Ppt2 – Lysosomal thioesterase PPT2, Mus musculus

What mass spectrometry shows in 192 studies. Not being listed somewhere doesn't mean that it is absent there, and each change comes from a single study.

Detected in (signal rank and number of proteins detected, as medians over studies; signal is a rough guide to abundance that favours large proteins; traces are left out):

splenic red pulp macrophages; rank 740 of 6400 (1 study)
urine; rank 250 of 610 (5 studies, 150 to 410)
podocytes; rank 900 of 7400 (1 study)
cardiomyocytes; rank 1600 of 5500 (1 study)
MIN6 cells; rank 2200 of 8300 (1 study)
liver sinusoidal endothelial cells; rank 1900 of 6500 (1 study)
renal proximal tubule cells; rank 1100 of 2000 (1 study)
bone marrow-derived macrophages; rank 1900 of 6200 (7 studies, 1100 to 5400)
macrophages; rank 1800 of 5500 (2 studies, 1500 to 2200)
cerebrospinal fluid; rank 1100 of 2100 (2 studies, 800 to 1500)
jejunum; rank 2200 of 7600 (2 studies, 1500 to 3000)
cancer-associated fibroblasts; rank 2100 of 5500 (1 study)
spinal cord stem cell cultures; rank 2100 of 4900 (1 study)
hepatocytes; rank 2400 of 6600 (3 studies, 2400 to 4200)
preosteoclasts; rank 2200 of 5600 (1 study)
pancreatic cancer cells; rank 2600 of 7100 (1 study)
mIMCD-3 cells; rank 2200 of 5100 (2 studies, 1200 to 3100)
primary myoblasts; rank 2400 of 6000 (1 study)
gonadal white adipocytes; rank 2700 of 7600 (1 study)
bone marrow; rank 2700 of 7600 (2 studies, 2500 to 2900)
spleen; rank 2900 of 8100 (7 studies, 1800 to 4800)
gonadal adipose tissue; rank 2600 of 6400 (1 study)
primary hepatocytes; rank 2300 of 4900 (2 studies, 2100 to 2500)
peritoneal macrophages; rank 2700 of 6800 (1 study)
Hoxb8-derived macrophages; rank 2100 of 4300 (1 study)
liver-recruited macrophages; rank 2200 of 4600 (1 study)
liver; rank 2500 of 5700 (37 studies, middle half 2000 to 3200)
MII oocytes; rank 2400 of 5200 (2 studies, 1800 to 3000)
C2C12 myotubes; rank 2500 of 5400 (2 studies, 2400 to 2500)
mast cells; rank 2800 of 6600 (1 study)
skeletal muscle; rank 3000 of 7500 (2 studies, 2300 to 3700)
colon (Mus musculus with Citrobacter rodentium); rank 2400 of 4700 (1 study)
pancreas; rank 3100 of 7400 (2 studies, 2300 to 3900)
intestine; rank 3200 of 7800 (2 studies, 1700 to 4600)
Th17 cells; rank 2800 of 6000 (1 study)
spinal cord macrophages; rank 3300 of 8400 (1 study)
large intestine; rank 3100 of 7300 (1 study)
soleus muscle; rank 2500 of 4800 (1 study)
BV-2 cells; rank 3300 of 8100 (1 study)
embryonic fibroblasts; rank 3200 of 7700 (7 studies, 2300 to 5700)
blood myeloid cells; rank 2800 of 6000 (1 study)
γδT17 cells; rank 2900 of 6100 (1 study)
ovary; rank 3000 of 6900 (2 studies, 2900 to 3200)
lung tumor; rank 2800 of 5500 (1 study)
blastocyst; rank 2700 of 5100 (2 studies, 2300 to 3000)
small intestine; rank 2900 of 6000 (2 studies, 2500 to 3300)
IMG microglial cells; rank 3300 of 7700 (2 studies, 3000 to 3600)
RAW264.7 cells; rank 2800 of 5300 (3 studies, 810 to 4100)
calvarial osteoblasts; rank 2700 of 4800 (1 study)
paw skin; rank 3200 of 6900 (2 studies, 2500 to 3900)
brown adipose tissue; rank 3000 of 6000 (5 studies, 2200 to 3800)
CD8+ T cells; rank 3400 of 7700 (2 studies, 2300 to 4500)
kidney; rank 3200 of 6600 (11 studies, middle half 2400 to 3900)
AML12 cells; rank 2500 of 4100 (3 studies, 2100 to 2500)
liver endothelial cells; rank 2500 of 4100 (1 study)
cultured microglia; rank 3400 of 7000 (1 study)
subcutaneous white adipose tissue; rank 3200 of 5900 (2 studies, 2800 to 3600)
J774A.1 cells; rank 3200 of 5900 (1 study)
B16 cells; rank 3100 of 5600 (1 study)
cardiac outflow tract; rank 3300 of 6200 (1 study)
stomach; rank 3700 of 7700 (3 studies, 2300 to 4100)
quadriceps muscle; rank 2700 of 4000 (1 study)
alveolar macrophages; rank 2700 of 4000 (1 study)
lung; rank 3700 of 7700 (4 studies, 1700 to 6000)
hepatoma cells; rank 4000 of 8600 (1 study)
dorsal root ganglion; rank 4100 of 8800 (2 studies, 3400 to 4700)
heart; rank 3300 of 5700 (4 studies, 2400 to 3400)
B16-F10 cells; rank 3800 of 7400 (1 study)
neural stem cells; rank 3600 of 6500 (2 studies, 1900 to 5400)
skin fibroblasts; rank 3300 of 5400 (1 study)
immortalized bone marrow-derived macrophages; rank 3400 of 5700 (2 studies, 3000 to 3800)
fibroblasts; rank 4000 of 7900 (1 study)
kidney tubules; rank 3500 of 6100 (2 studies, 3400 to 3700)
visceral adipose tissue; rank 4200 of 8700 (1 study)
NIH-3T3 cells; rank 3700 of 6800 (1 study)
C2C12 cells; rank 3900 of 7200 (1 study)
pericytes; rank 3300 of 5000 (1 study)
testis; rank 4300 of 8600 (3 studies, 4100 to 4700)
anterior presomitic mesoderm; rank 4100 of 7500 (1 study)
bone marrow inflammatory monocytes; rank 3900 of 6700 (1 study)
microglia; rank 3900 of 6700 (6 studies, 1900 to 5700)
kidney glomerulus; rank 4500 of 8800 (1 study)
somites; rank 4200 of 7500 (1 study)
thymus; rank 4300 of 7900 (2 studies, 3600 to 5100)
distal colon; rank 3800 of 6000 (1 study)
colon; rank 4700 of 8800 (3 studies, 3100 to 5100)
Neuro-2a cells; rank 4300 of 7200 (2 studies, 3900 to 4600)
glomeruli; rank 5000 of 9700 (1 study)
subcutaneous adipose tissue; rank 4800 of 8700 (1 study)
Hepa 1-6 cells; rank 4500 of 7800 (1 study)
CD4+ T cells; rank 3900 of 5600 (1 study)
AML cells; rank 3900 of 5600 (1 study)
posterior presomitic mesoderm; rank 4500 of 7400 (1 study)
intestinal epithelial cells; rank 4500 of 7300 (1 study)
neuroblastoma tumor; rank 5000 of 8200 (2 studies, 2800 to 7100)
embryo head; rank 4800 of 7400 (1 study)
cerebellum; rank 4600 of 6800 (2 studies, 4400 to 4800)
T cells; rank 4900 of 7400 (1 study)
brain; rank 4900 of 7400 (1 study)
brain endothelial cells; rank 5000 of 7200 (1 study)
thoracic aorta; rank 5400 of 7900 (1 study)
colon epithelial cells; rank 5400 of 7700 (1 study)

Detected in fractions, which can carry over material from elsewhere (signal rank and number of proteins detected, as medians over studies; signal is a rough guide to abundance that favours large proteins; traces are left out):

small intestinal epithelial cells, cytosol; rank 830 of 4900 (1 study)
small intestinal epithelial cells, membranes; rank 1100 of 6400 (1 study)
cancer-associated fibroblasts, culture medium; rank 990 of 3400 (1 study)
bone marrow, membranes; rank 2400 of 8500 (1 study)
bone marrow, cytoplasm; rank 2400 of 8000 (1 study)

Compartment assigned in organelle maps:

lysosome; E14TG2a cells

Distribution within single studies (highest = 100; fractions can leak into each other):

blastocyst 100, MII oocytes 78, morula 66, late 1-cell embryo 59, down to 4-cell embryo 25
kidney 100, spleen 96, heart 72, gonadal adipose tissue 70, down to brain 31
paw skin 100, dorsal root ganglion 82, dorsal spinal cord 29

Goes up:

blastocyst vs full-grown oocyte — blastocysts from C57BL/6J female x PWK/PhJ male mice, cultured in vitro from 8-cell embryos vs full-grown oocytes of C57BL/6J female mice — quantified only in Blastocyst (n=2)
Compound 27 Elovl1 inhibitor (5 days) vs vehicle — cytoplasmic fraction of bone marrow cells from INR leukemic mice co-cultured with bone marrow endothelial cells — 1.7x (n=3)
Dot1l knockout vs wild type — mouse CD8 T cells activated and expanded in culture for 8 days — 3.4x (n=4)
SGC-0946 vs DMSO — mouse CD8 T cells activated and expanded in culture for 8 days — 6.9x (n=4)
pexidartinib (PLX3397) microglia depletion vs untreated control — cerebrospinal fluid of 3-month-old C57BL/6J mice — 1.9x (n=9)
CYLD-deficient vs wild-type, day 4 of reprogramming — mouse embryonic fibroblasts and early iPSC colonies during reprogramming with Yamanaka factors — 1.6x (n=3)
Lonp1 siRNA knockdown vs non-targeting siRNA, both in Clpp knockout cells — immortalized mouse embryonic fibroblasts — quantified only in CLPP KO + LONP1 KD (n=3)
72 h vs 0 h — mouse embryonic stem cell-derived gastruloids — 1.7x (n=3)
96 h vs 0 h — mouse embryonic stem cell-derived gastruloids — 1.7x (n=3)
120 h vs 0 h — mouse embryonic stem cell-derived gastruloids — 1.7x (n=3)
NPLC0393 vs no NPLC0393, both with CCl4 — liver of male C57BL/6 mice — 1.6x (n=3)
IL-4 vs untreated — cultured primary mouse mast cells — 1.5x (n=4)
IgE and IL-4 vs untreated — cultured primary mouse mast cells — 1.7x (n=4)
IL-4 and IL-33 vs untreated — cultured primary mouse mast cells — 1.9x (n=4)
IgE, IL-4 and IL-33 vs untreated — cultured primary mouse mast cells — 1.6x (n=4)
Erk1 R84H vs wild-type Erk1, day 3 — NIH3T3 mouse fibroblast stable clones expressing human Erk1 — 1.9x (n=3)
spared nerve injury vs sham surgery, 14 days after — sciatic nerve of 4-week-old male mice — 1.7x (n=6)

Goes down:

trametinib plus nintedanib (3 days) vs untreated — secreted proteins in concentrated culture supernatant of mouse 9091 pancreatic cancer cells — 5.9x (n=3)
trametinib plus nintedanib (7 days) vs untreated — secreted proteins in concentrated culture supernatant of mouse 9091 pancreatic cancer cells — 6.5x (n=3)
CD3/CD28 activation for 24 h vs non-stimulated, empty vector — primary CD4+ T cells from mice transduced with an empty vector — 1.8x (n=4)
Clpp knockout vs control, both with non-targeting siRNA — immortalized mouse embryonic fibroblasts — quantified only in control (n=3)
Borcs7 knockout vs vector control — Hoxb8-derived mouse macrophages — 1.5x (n=8)
CCl4 vs olive oil control — liver of male C57BL/6 mice — 1.4x (n=3)
high-fat diet vs normal chow diet — liver of adult male C57BL/6J mice — 2.4x (n=2)
hepatocyte Tsc1 knockout vs wild type — livers of adult female mice after 24 h fasting — 1.4x (n=4)
hepatocyte Atg7 knockout with p62 S351A vs control — cytoplasmic fraction of livers from 3-month-old C57BL/6 mice — 1.7x
32 °C vs 37 °C, both in 350 mOsm/l medium — quiescent primary lung fibroblasts from mice, grown to confluence in culture — 1.4x (n=2)
low arginine vs normal arginine medium, both with GCN2iB — mouse MBEC4 brain microvascular endothelial cells — 1.8x (n=3)
Ndufs4 knockout vs non-targeting control — allograft tumors of mouse melanoma cells grown in C57BL/6 mice — 1.3x (n=4)
BB94 vs DMSO — conditioned medium of cultured pancreatic cancer cells derived from KPCP mouse tumors — 1.7x (n=3)
IL-4 (48 h) vs untreated — mouse RAW264.7 macrophage cell line — 2.1x (n=3, technical repeats)
Ddx41 KI/KI knock-in vs wild type — retina of mice — 1.5x (n=3)
imiquimod with vehicle gel vs vehicle gel only — back skin of adult mice — 1.7x (n=6)
zygotene vs leptotene spermatocytes — sorted male germ cells from mouse testis — 2.2x (n=3)
early diplotene vs late pachytene spermatocytes — sorted male germ cells from mouse testis — 2.1x (n=3)

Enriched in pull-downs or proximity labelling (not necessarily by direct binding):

LysoTag lysosome IP vs mock IP, wild-type VPS35 — anti-HA pull-downs from immortalized mouse embryonic fibroblasts — 11x (n=6)
LysoTag lysosome IP vs mock IP, VPS35 D620N — anti-HA pull-downs from immortalized mouse embryonic fibroblasts — 28x (n=6)
LysoTag lysosome IP vs mock IP — anti-HA pull-downs from homozygous VPS35 D620N knock-in mouse embryonic fibroblasts — 16x (n=6)
LysoTag (L+) lysosome IP vs control (L-) IP — lysosome immunoprecipitates from liver of adult mice — 180x (n=3)
TMEM192-3xHA anti-HA LysoIP vs untagged background, cells without human APOE — anti-HA lysosome immunoprecipitates from mouse Neuro-2a neuroblastoma cells — 62x (n=3)
TMEM192-3xHA anti-HA LysoIP vs untagged background, cells expressing human APOE3 — anti-HA lysosome immunoprecipitates from mouse Neuro-2a neuroblastoma cells — 42x (n=3)
TMEM192-3xHA anti-HA LysoIP vs untagged background, cells expressing human APOE4 — anti-HA lysosome immunoprecipitates from mouse Neuro-2a neuroblastoma cells — 28x (n=3)

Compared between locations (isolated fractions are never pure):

distal vs proximal colon epithelium — Mus musculus — 1.8x higher (n=4)
dorsal spinal cord vs dorsal root ganglia — Mus musculus — 2.8x lower (n=6)
lung vs kidney — Mus musculus — 1.5x higher (n=3)
pDC vs cDC1 — Mus musculus — 3.8x lower (n=4)